# Pyridoxal phosphate phosphatase PHOSPHO2 (Phospho2) in Rattus norvegicus [Q66HC4]

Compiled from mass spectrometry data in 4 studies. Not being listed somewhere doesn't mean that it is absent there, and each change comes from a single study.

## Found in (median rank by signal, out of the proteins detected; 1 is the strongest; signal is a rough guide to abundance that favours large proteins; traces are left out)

• spermatids [rank 2100 of 4200 (1 study)]
• testis [rank 1700 of 2900 (3 studies, 1500 to 3400)]
• spermatocytes [rank 2600 of 4300 (1 study)]